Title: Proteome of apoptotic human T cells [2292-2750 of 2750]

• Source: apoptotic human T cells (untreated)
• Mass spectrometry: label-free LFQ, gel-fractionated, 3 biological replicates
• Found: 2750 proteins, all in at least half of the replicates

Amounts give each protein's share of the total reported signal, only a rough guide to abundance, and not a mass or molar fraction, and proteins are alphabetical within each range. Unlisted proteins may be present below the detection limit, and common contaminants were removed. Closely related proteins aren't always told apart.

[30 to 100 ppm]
• AKT1 – RAC-alpha serine/threonine-protein kinase
• AKT2 – RAC-beta serine/threonine-protein kinase
• CCDC134 – Coiled-coil domain-containing protein 134
• CD247 – T-cell surface glycoprotein CD3 zeta chain
• CELF1 – CUGBP Elav-like family member 1
• CENPS – Centromere protein S
• CMPK2 – UMP-CMP kinase 2, mitochondrial
• CYFIP1 – Cytoplasmic FMR1-interacting protein 1
• DDX51 – ATP-dependent RNA helicase DDX51
• EIF2B3 – Translation initiation factor eIF2B subunit gamma
• EML2 – Echinoderm microtubule-associated protein-like 2
• EXOSC8 – Exosome complex component RRP43
• FERMT2 – Fermitin family homolog 2
• GET4 – Golgi to ER traffic protein 4 homolog
• IFITM1/IFITM3/IFITM2 – Interferon-induced transmembrane protein 1
• IKZF1 – DNA-binding protein Ikaros
• ISCA1 – Iron-sulfur cluster assembly 1 homolog, mitochondrial
• ISY1 – Pre-mRNA-splicing factor ISY1 homolog
• LPXN – Leupaxin
• MACROH2A1 – Core histone macro-H2A.1
• MRPS11 – Small ribosomal subunit protein uS11m
• MYADM – Myeloid-associated differentiation marker
• NDUFA10 – NADH dehydrogenase [ubiquinone] 1 alpha subcomplex subunit 10, mitochondrial
• NENF – Neudesin
• NFKB1 – Nuclear factor NF-kappa-B p105 subunit
• NME7 – Nucleoside diphosphate kinase homolog 7
• NUDT4 – Diphosphoinositol polyphosphate phosphohydrolase 2
• NUP37 – Nucleoporin Nup37
• NUP58 – Nucleoporin p58/p45
• OSBPL8 – Oxysterol-binding protein-related protein 8
• PICALM – Phosphatidylinositol-binding clathrin assembly protein
• PLBD2 – Putative phospholipase B-like 2
• POLR2C – DNA-directed RNA polymerase II subunit RPB3
• PUS1 – Pseudouridylate synthase 1 homolog
• QTRT1 – Queuine tRNA-ribosyltransferase catalytic subunit 1
• RAB27A – Ras-related protein Rab-27A
• RAB3D – Ras-related protein Rab-3D
• RAB9A – Ras-related protein Rab-9A
• REEP4 – Receptor expression-enhancing protein 4
• SEC63 – Translocation protein SEC63 homolog
• SMC6 – Structural maintenance of chromosomes protein 6
• SMYD5 – Protein-lysine N-trimethyltransferase SMYD5
• SWAP70 – Switch-associated protein 70
• SYMPK – Symplekin
• SYNE2 – Nesprin-2
• TAMM41 – Phosphatidate cytidylyltransferase, mitochondrial
• TOR1A – Torsin-1A
• TTC4 – Tetratricopeptide repeat protein 4
• TXNL4A – Thioredoxin-like protein 4A
• UBR7 – Putative E3 ubiquitin-protein ligase UBR7
• UBTF – Nucleolar transcription factor 1
• VPS45 – Vacuolar protein sorting-associated protein 45
• WDFY1 – WD repeat and FYVE domain-containing protein 1
• WDR70 – WD repeat-containing protein 70
• XRCC4 – DNA repair protein XRCC4

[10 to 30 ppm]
• AAAS – Aladin
• AARS2 – Alanine--tRNA ligase, mitochondrial
• AASS – Alpha-aminoadipic semialdehyde synthase, mitochondrial
• ABCF1 – ATP-binding cassette sub-family F member 1
• ABCF2 – ATP-binding cassette sub-family F member 2
• ABHD16A – Phosphatidylserine lipase ABHD16A
• ACAA2 – 3-ketoacyl-CoA thiolase, mitochondrial
• ACADS – Short-chain specific acyl-CoA dehydrogenase, mitochondrial
• ACAP2 – Arf-GAP with coiled-coil, ANK repeat and PH domain-containing protein 2
• ACBD6 – Acyl-CoA-binding domain-containing protein 6
• ADD3 – Gamma-adducin
• ADNP – Activity-dependent neuroprotector homeobox protein
• ADO – 2-aminoethanethiol dioxygenase
• AGO2 – Protein argonaute-2
• AKAP8L – A-kinase anchor protein 8-like
• ALDH16A1 – Aldehyde dehydrogenase family 16 member A1
• ALDH4A1 – Delta-1-pyrroline-5-carboxylate dehydrogenase, mitochondrial
• ANKFY1 – Rabankyrin-5
• ANKLE2 – Ankyrin repeat and LEM domain-containing protein 2
• AP1B1 – AP-1 complex subunit beta-1
• AP3B1 – AP-3 complex subunit beta-1
• AP3M1 – AP-3 complex subunit mu-1
• ARAP1 – Arf-GAP with Rho-GAP domain, ANK repeat and PH domain-containing protein 1
• ARFGEF1 – Brefeldin A-inhibited guanine nucleotide-exchange protein 1
• ARHGAP45 – Rho GTPase-activating protein 45
• ARHGEF6 – Rho guanine nucleotide exchange factor 6
• ARIH1 – E3 ubiquitin-protein ligase ARIH1
• ASAH1 – Acid ceramidase
• ASRGL1 – Isoaspartyl peptidase/L-asparaginase
• ATG4B – Cysteine protease ATG4B
• ATP13A1 – Endoplasmic reticulum transmembrane helix translocase
• ATP6V0A1 – V-type proton ATPase 116 kDa subunit a 1
• ATP6V0D1 – V-type proton ATPase subunit d 1
• BABAM2 – BRISC and BRCA1-A complex member 2
• BACC1 – BPTF-associated chromatin complex component 1
• BAK1 – Bcl-2 homologous antagonist/killer
• BNIP1 – Vesicle transport protein SEC20
• BORCS8 – BLOC-1-related complex subunit 8
• BROX – BRO1 domain-containing protein BROX
• BST2 – Bone marrow stromal antigen 2
• BYSL – Bystin
• C8orf82 – UPF0598 protein C8orf82
• CBL – E3 ubiquitin-protein ligase CBL
• CCDC22 – Coiled-coil domain-containing protein 22
• CCDC43 – Coiled-coil domain-containing protein 43
• CCNB1 – G2/mitotic-specific cyclin-B1
• CD38 – ADP-ribosyl cyclase/cyclic ADP-ribose hydrolase 1
• CDC123 – Translation initiation factor eIF2 assembly protein
• CDKN2AIPNL – CDKN2AIP N-terminal-like protein
• CERT1 – Ceramide transfer protein
• CHD1 – Chromodomain-helicase-DNA-binding protein 1
• CHERP – Calcium homeostasis endoplasmic reticulum protein
• CHP1 – Calcineurin B homologous protein 1
• CHURC1 – Protein Churchill
• CKS2 – Cyclin-dependent kinases regulatory subunit 2
• CNN3 – Calponin-3
• CNOT2 – CCR4-NOT transcription complex subunit 2
• CNOT6L – CCR4-NOT transcription complex subunit 6-like
• COA1 – Cytochrome c oxidase assembly factor 1 homolog
• COMMD6 – COMM domain-containing protein 6
• COX11 – Cytochrome c oxidase assembly protein COX11, mitochondrial
• COX7A2L – Cytochrome c oxidase subunit 7A2-like, mitochondrial
• CPD – Carboxypeptidase D
• CRK – Adapter molecule crk
• CRLF3 – Cytokine receptor-like factor 3
• CSNK2A2 – Casein kinase II subunit alpha'
• CTDP1 – RNA polymerase II subunit A C-terminal domain phosphatase
• CTSB – Cathepsin B
• CUL5 – Cullin-5
• CWC27 – Spliceosome-associated protein CWC27 homolog
• DAP3 – Small ribosomal subunit protein mS29
• DARS2 – Aspartate--tRNA ligase, mitochondrial
• DCTN4 – Dynactin subunit 4
• DERA – Deoxyribose-phosphate aldolase
• DERL2 – Derlin-2
• DGKA – Diacylglycerol kinase alpha
• DHODH – Dihydroorotate dehydrogenase (quinone), mitochondrial
• DHX36 – ATP-dependent DNA/RNA helicase DHX36
• DIMT1 – Dimethyladenosine transferase
• DNAJA3 – DnaJ homolog subfamily A member 3, mitochondrial
• DNAJC17 – DnaJ homolog subfamily C member 17
• DOCK11 – Dedicator of cytokinesis protein 11
• DPH5 – Diphthine methyl ester synthase
• DSCC1 – Sister chromatid cohesion protein DCC1
• DUS3L – tRNA-dihydrouridine(47) synthase [NAD(P)(+)]-like
• DUSP3 – Dual specificity protein phosphatase 3
• ECE1 – Endothelin-converting enzyme 1
• ECPAS – Proteasome adapter and scaffold protein ECM29
• EEA1 – Early endosome antigen 1
• EHD4 – EH domain-containing protein 4
• EIF2AK2 – Interferon-induced, double-stranded RNA-activated protein kinase
• EIF2B4 – Translation initiation factor eIF2B subunit delta
• EIPR1 – EARP and GARP complex-interacting protein 1
• ELP2 – Elongator complex protein 2
• ELP3 – Elongator complex protein 3
• EMG1 – Ribosomal RNA small subunit methyltransferase NEP1
• ENDOD1 – Endonuclease domain-containing 1 protein
• ENPP4 – Bis(5'-adenosyl)-triphosphatase ENPP4
• EP300 – Histone acetyltransferase p300
• EPN1 – Epsin-1
• EXOC5 – Exocyst complex component 5
• EXOSC10 – Exosome complex component 10
• EXOSC7 – Exosome complex component RRP42
• EXOSC9 – Exosome complex component RRP45
• FADD – FAS-associated death domain protein
• FAHD1 – Oxaloacetate tautomerase FAHD1, mitochondrial
• FAM120A – Constitutive coactivator of PPAR-gamma-like protein 1
• FAM210A – Protein FAM210A
• FHIP2A – FHF complex subunit HOOK interacting protein 2A
• FIBP – Acidic fibroblast growth factor intracellular-binding protein
• FIP1L1 – Pre-mRNA 3'-end-processing factor FIP1
• FRYL – Protein furry homolog-like
• GATD1 – Glutamine amidotransferase-like class 1 domain-containing protein 1
• GEMIN4 – Gem-associated protein 4
• GEMIN5 – Gem-associated protein 5
• GEMIN6 – Gem-associated protein 6
• GID8 – Glucose-induced degradation protein 8 homolog
• GIGYF2 – GRB10-interacting GYF protein 2
• GLA – Alpha-galactosidase A
• GLB1 – Beta-galactosidase
• GLMN – Glomulin
• GMPPA – Mannose-1-phosphate guanylyltransferase regulatory subunit alpha
• GNB1L – Guanine nucleotide-binding protein subunit beta-like protein 1
• GPX1 – Glutathione peroxidase 1
• GRIPAP1 – GRIP1-associated protein 1
• GTF3C3 – General transcription factor 3C polypeptide 3
• GTF3C5 – General transcription factor 3C polypeptide 5
• GTPBP1 – GTP-binding protein 1
• HDHD3 – Haloacid dehalogenase-like hydrolase domain-containing protein 3
• HEBP1 – Heme-binding protein 1
• HECTD1 – E3 ubiquitin-protein ligase HECTD1
• HELLS – Lymphoid-specific helicase
• HGH1 – Protein HGH1 homolog
• HRAS – GTPase HRas
• HS2ST1 – Heparan sulfate 2-O-sulfotransferase 1
• HSD17B11 – Estradiol 17-beta-dehydrogenase 11
• HSD17B8 – (3R)-3-hydroxyacyl-CoA dehydrogenase
• HTT – Huntingtin
• IGF2BP1 – Insulin-like growth factor 2 mRNA-binding protein 1
• IGSF8 – Immunoglobulin superfamily member 8
• IMPDH1 – Inosine-5'-monophosphate dehydrogenase 1
• INPP4A – Inositol polyphosphate-4-phosphatase type I A
• INTS1 – Integrator complex subunit 1
• IPO8 – Importin-8
• IREB2 – Iron-responsive element-binding protein 2
• IRF2BP1 – Interferon regulatory factor 2-binding protein 1
• IRGQ – Immunity-related GTPase family Q protein
• ISCA2 – Iron-sulfur cluster assembly 2 homolog, mitochondrial
• ITGA5 – Integrin alpha-5
• JMJD6 – Bifunctional arginine demethylase and lysyl-hydroxylase JMJD6
• KCTD12 – BTB/POZ domain-containing protein KCTD12
• KIAA1143 – Uncharacterized protein KIAA1143
• KIF15 – Kinesin-like protein KIF15
• KIF2A – Kinesin-like protein KIF2A
• KNTC1 – Kinetochore-associated protein 1
• LRRC57 – Leucine-rich repeat-containing protein 57
• LRRFIP1 – Leucine-rich repeat flightless-interacting protein 1
• LRSAM1 – E3 ubiquitin-protein ligase LRSAM1
• MAD1L1 – Mitotic spindle assembly checkpoint protein MAD1
• MAP1A – Microtubule-associated protein 1A
• MAP1S – Microtubule-associated protein 1S
• MDP1 – Magnesium-dependent phosphatase 1
• MED17 – Mediator of RNA polymerase II transcription subunit 17
• METAP2 – Methionine aminopeptidase 2
• METTL1 – tRNA (guanine-N(7)-)-methyltransferase
• MIPEP – Mitochondrial intermediate peptidase
• MMUT – Methylmalonyl-CoA mutase, mitochondrial
• MOB2 – MOB kinase activator 2
• MORF4L1 – Mortality factor 4-like protein 1
• MPI – Mannose-6-phosphate isomerase
• MPP1 – 55 kDa erythrocyte membrane protein
• MPZL1 – Myelin protein zero-like protein 1
• MRE11 – Double-strand break repair protein MRE11
• MRI1 – Methylthioribose-1-phosphate isomerase
• MRPL14 – Large ribosomal subunit protein uL14m
• MRPL17 – Large ribosomal subunit protein bL17m
• MRPL18 – Large ribosomal subunit protein uL18m
• MRPL19 – Large ribosomal subunit protein bL19m
• MRPL22 – Large ribosomal subunit protein uL22m
• MRPL30 – Large ribosomal subunit protein uL30m
• MRPL41 – Large ribosomal subunit protein mL41
• MRPL46 – Large ribosomal subunit protein mL46
• MRPL49 – Large ribosomal subunit protein mL49
• MRPL9 – Large ribosomal subunit protein bL9m
• MRPS2 – Small ribosomal subunit protein uS2m
• MRPS24 – Small ribosomal subunit protein uS3m
• MRPS5 – Small ribosomal subunit protein uS5m
• MRPS7 – Small ribosomal subunit protein uS7m
• MSMO1 – Methylsterol monooxygenase 1
• MT-ND1 – NADH-ubiquinone oxidoreductase chain 1
• MVD – Diphosphomevalonate decarboxylase
• MYO1B – Unconventional myosin-Ib
• NAA25 – N-alpha-acetyltransferase 25, NatB auxiliary subunit
• NARS2 – Asparaginyl-tRNA synthetase
• NCAPG2 – Condensin-2 complex subunit G2
• NCAPH – Condensin complex subunit 2
• NDUFA11 – NADH dehydrogenase [ubiquinone] 1 alpha subcomplex subunit 11
• NDUFB1 – NADH dehydrogenase [ubiquinone] 1 beta subcomplex subunit 1
• NEDD1 – Protein NEDD1
• NELFB – Negative elongation factor B
• NELFCD – Negative elongation factor C/D
• NFKB2 – Nuclear factor NF-kappa-B p100 subunit
• NFS1 – Cysteine desulfurase
• NIP7 – 60S ribosome subunit biogenesis protein NIP7 homolog
• NME4 – Nucleoside diphosphate kinase, mitochondrial
• NOB1 – RNA-binding protein NOB1
• NOC4L – Nucleolar complex protein 4 homolog
• NOP2 – 28S rRNA (cytosine(4447)-C(5))-methyltransferase
• NOP56 – Nucleolar protein 56
• NOSIP – Nitric oxide synthase-interacting protein
• NPC1 – NPC intracellular cholesterol transporter 1
• NPM3 – Nucleoplasmin-3
• NT5C3B – 7-methylguanosine phosphate-specific 5'-nucleotidase
• NT5DC2 – 5'-nucleotidase domain-containing protein 2
• NUDT16L1 – Tudor-interacting repair regulator protein
• NUP88 – Nuclear pore complex protein Nup88
• NUP98 – Nuclear pore complex protein Nup98-Nup96
• OSBPL11 – Oxysterol-binding protein-related protein 11
• OXSM – 3-oxoacyl-[acyl-carrier-protein] synthase, mitochondrial
• P3H1 – Prolyl 3-hydroxylase 1
• P4HA1 – Prolyl 4-hydroxylase subunit alpha-1
• PALS2 – Protein PALS2
• PAPOLA – Poly(A) polymerase alpha
• PBRM1 – Protein polybromo-1
• PCIF1 – mRNA (2'-O-methyladenosine-N(6)-)-methyltransferase
• PCYOX1 – Prenylcysteine oxidase 1
• PECAM1 – Platelet endothelial cell adhesion molecule
• PELP1 – Proline-, glutamic acid- and leucine-rich protein 1
• PEX16 – Peroxisomal membrane protein PEX16
• PFKFB2 – 6-phosphofructo-2-kinase/fructose-2,6-bisphosphatase 2
• PGAM5 – Serine/threonine-protein phosphatase PGAM5, mitochondrial
• PHAX – Phosphorylated adapter RNA export protein
• PI4K2A – Phosphatidylinositol 4-kinase type 2-alpha
• PIGS – GPI-anchor transamidase component PIGS
• PIH1D1 – PIH1 domain-containing protein 1
• PLS1 – Plastin-1
• PNMA2 – Paraneoplastic antigen Ma2
• POFUT1 – GDP-fucose protein O-fucosyltransferase 1
• POLA1 – DNA polymerase alpha catalytic subunit
• POLR1B – DNA-directed RNA polymerase I subunit RPA2
• POU2F1/POU2F2/POU2F3 – POU domain, class 2, transcription factor 1
• PPIE – Peptidyl-prolyl cis-trans isomerase E
• PPM1F – Protein phosphatase 1F
• PPP2R5E – Serine/threonine-protein phosphatase 2A 56 kDa regulatory subunit epsilon isoform
• PRIM2 – DNA primase large subunit
• PTBP2 – Polypyrimidine tract-binding protein 2
• PTCD3 – Small ribosomal subunit protein mS39
• PTPN23 – Tyrosine-protein phosphatase non-receptor type 23
• PTPN7 – Tyrosine-protein phosphatase non-receptor type 7
• PXMP2 – Peroxisomal membrane protein 2
• PYCR3 – Pyrroline-5-carboxylate reductase 3
• QRICH1 – Transcriptional regulator QRICH1
• QSOX2 – Sulfhydryl oxidase 2
• QTRT2 – Queuine tRNA-ribosyltransferase accessory subunit 2
• RAB3GAP2 – Rab3 GTPase-activating protein non-catalytic subunit
• RABGAP1 – Rab GTPase-activating protein 1
• RAD21 – Double-strand-break repair protein rad21 homolog
• RALBP1 – RalA-binding protein 1
• RANGRF – Ran guanine nucleotide release factor
• RAP1A – Ras-related protein Rap-1A
• RBBP9 – Serine hydrolase RBBP9
• RBM22 – Pre-mRNA-splicing factor RBM22
• RCOR1 – REST corepressor 1
• RFT1 – Man(5)GlcNAc(2)-PP-dolichol translocation protein RFT1
• RHOT1 – Mitochondrial Rho GTPase 1
• RIC8A – Chaperone Ric-8A
• RIF1 – Telomere-associated protein RIF1
• RIOX2 – Ribosomal oxygenase 2
• RNF2 – E3 ubiquitin-protein ligase RING2
• RNMT – mRNA cap guanine-N(7) methyltransferase
• RPAP3 – RNA polymerase II-associated protein 3
• RPS6KA1 – Ribosomal protein S6 kinase alpha-1
• RPUSD2 – Pseudouridylate synthase RPUSD2
• RUSF1 – RUS family member 1
• SBDS – Ribosome maturation protein SBDS
• SBF1 – Myotubularin-related protein 5
• SCFD1 – Sec1 family domain-containing protein 1
• SCRN2 – Secernin-2
• SEC24A – Protein transport protein Sec24A
• SEC24B – Protein transport protein Sec24B
• SEC24D – Protein transport protein Sec24D
• SELENOT – Thioredoxin reductase-like selenoprotein T
• SEPTIN8 – Septin-8
• SGPL1 – Sphingosine-1-phosphate lyase 1
• SH3GLB1 – Endophilin-B1
• SIN3A – Paired amphipathic helix protein Sin3a
• SIPA1 – Signal-induced proliferation-associated protein 1
• SKA2 – Spindle and kinetochore-associated protein 2
• SLC2A1 – Solute carrier family 2, facilitated glucose transporter member 1
• SLC35B2 – Adenosine 3'-phospho 5'-phosphosulfate transporter 1
• SLC38A2 – Sodium-coupled neutral amino acid symporter 2
• SLC4A7 – Sodium bicarbonate cotransporter 3
• SMARCAD1 – SWI/SNF-related matrix-associated actin-dependent regulator of chromatin subfamily A containing DEAD/H box 1
• SMIM12 – Small integral membrane protein 12
• SMYD3 – Histone-lysine N-methyltransferase SMYD3
• SNX17 – Sorting nexin-17
• SPAG9 – C-Jun-amino-terminal kinase-interacting protein 4
• SPG21 – Maspardin
• SPN – Leukosialin
• SPTBN2 – Spectrin beta chain, non-erythrocytic 2
• SRRM1 – Serine/arginine repetitive matrix protein 1
• STAG1 – Cohesin subunit SA-1
• STAT5B/STAT5A – Signal transducer and activator of transcription 5B
• STOM – Stomatin
• STUB1 – E3 ubiquitin-protein ligase CHIP
• STX4 – Syntaxin-4
• STXBP3 – Syntaxin-binding protein 3
• SUN2 – SUN domain-containing protein 2
• SYNGR1 – Synaptogyrin-1
• SYNJ2BP – Synaptojanin-2-binding protein
• TACO1 – Translational activator of cytochrome c oxidase 1
• TAF12 – Transcription initiation factor TFIID subunit 12
• TAP1 – Antigen peptide transporter 1
• TARS2 – Threonine--tRNA ligase, mitochondrial
• TBC1D5 – TBC1 domain family member 5
• TDP1 – Tyrosyl-DNA phosphodiesterase 1
• TELO2 – Telomere length regulation protein TEL2 homolog
• TERF2 – Telomeric repeat-binding factor 2
• THOC5 – THO complex subunit 5
• THUMPD3 – tRNA (guanine(6)-N(2))-methyltransferase THUMP3
• TIMELESS – Protein timeless homolog
• TKFC – Triokinase/FMN cyclase
• TLE5 – TLE family member 5
• TM9SF4 – Transmembrane 9 superfamily member 4
• TMEM263 – Transmembrane protein 263
• TMEM41A – Transmembrane protein 41A
• TMSB10 – Thymosin beta-10
• TNPO2 – Transportin-2
• TOLLIP – Toll-interacting protein
• TOP2A – DNA topoisomerase 2-alpha
• TOP2B – DNA topoisomerase 2-beta
• TRAPPC11 – Trafficking protein particle complex subunit 11
• TRAPPC6B – Trafficking protein particle complex subunit 6B
• TRIM33 – E3 ubiquitin-protein ligase TRIM33
• TRMT5 – tRNA (guanine(37)-N(1))-methyltransferase
• TRMT61A – tRNA (adenine(58)-N(1))-methyltransferase catalytic subunit TRMT61A
• TTC33 – Tetratricopeptide repeat protein 33
• TTC5 – Tetratricopeptide repeat protein 5
• TTI2 – TELO2-interacting protein 2
• TUBGCP2 – Gamma-tubulin complex component 2
• TXNL4B – Thioredoxin-like protein 4B
• U2SURP – U2 snRNP-associated SURP motif-containing protein
• UBA3 – NEDD8-activating enzyme E1 catalytic subunit
• UBE2C – Ubiquitin-conjugating enzyme E2 C
• UBE2H – Ubiquitin-conjugating enzyme E2 H
• UBE2T – Ubiquitin-conjugating enzyme E2 T
• UBE4A – Ubiquitin conjugation factor E4 A
• UBE4B – Ubiquitin conjugation factor E4 B
• UBQLN4 – Ubiquilin-4
• UBR1 – E3 ubiquitin-protein ligase UBR1
• UBXN7 – UBX domain-containing protein 7
• UNC45A – Protein unc-45 homolog A
• UPF2 – Regulator of nonsense transcripts 2
• URB2 – Unhealthy ribosome biogenesis protein 2 homolog
• USE1 – Vesicle transport protein USE1
• USP10 – Ubiquitin carboxyl-terminal hydrolase 10
• USP13 – Ubiquitin carboxyl-terminal hydrolase 13
• USP24 – Ubiquitin carboxyl-terminal hydrolase 24
• USP4 – Ubiquitin carboxyl-terminal hydrolase 4
• USP47 – Ubiquitin carboxyl-terminal hydrolase 47
• USP48 – Ubiquitin carboxyl-terminal hydrolase 48
• VIRMA – Protein virilizer homolog
• VPS16 – Vacuolar protein sorting-associated protein 16 homolog
• VPS18 – Vacuolar protein sorting-associated protein 18 homolog
• VWA8 – von Willebrand factor A domain-containing protein 8
• WAS – Actin nucleation-promoting factor WAS
• WASHC5 – WASH complex subunit 5
• WDR48 – WD repeat-containing protein 48
• WNK1 – Serine/threonine-protein kinase WNK1
• XPO4 – Exportin-4
• XRN1 – 5'-3' exoribonuclease 1
• XYLB – Xylulose kinase
• YARS2 – Tyrosine--tRNA ligase, mitochondrial
• YEATS4 – YEATS domain-containing protein 4
• YIPF4 – Protein YIPF4
• YJU2 – Splicing factor YJU2
• ZC3H15 – Zinc finger CCCH domain-containing protein 15
• ZC3H18 – Zinc finger CCCH domain-containing protein 18
• ZNF24 – Zinc finger protein 24
• ZNF326 – DBIRD complex subunit ZNF326
• ZW10 – Centromere/kinetochore protein zw10 homolog

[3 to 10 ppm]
• AAK1 – AP2-associated protein kinase 1
• ABCC1 – Multidrug resistance-associated protein 1
• ABCC4 – ATP-binding cassette sub-family C member 4
• ASMTL – Probable bifunctional dTTP/UTP pyrophosphatase/methyltransferase protein
• BRD4 – Bromodomain-containing protein 4
• CCNK – Cyclin-K
• DDX24 – ATP-dependent RNA helicase DDX24
• DHX30 – ATP-dependent RNA helicase DHX30
• DSN1 – Kinetochore-associated protein DSN1 homolog
• EXOC1 – Exocyst complex component 1
• EXOC3 – Exocyst complex component 3
• FLOT2 – Flotillin-2
• GRK6 – G protein-coupled receptor kinase 6
• LGALS3BP – Galectin-3-binding protein
• PEX14 – Peroxisomal membrane protein PEX14
• POLR3A – DNA-directed RNA polymerase III subunit RPC1
• RUFY3 – Protein RUFY3
• SAMD9 – Sterile alpha motif domain-containing protein 9
• SORL1 – Sortilin-related receptor
• SRPRA – Signal recognition particle receptor subunit alpha
• TAP2 – Antigen peptide transporter 2
• UQCC4 – Ubiquinol-cytochrome c reductase complex assembly factor 4
• URB1 – Nucleolar pre-ribosomal-associated protein 1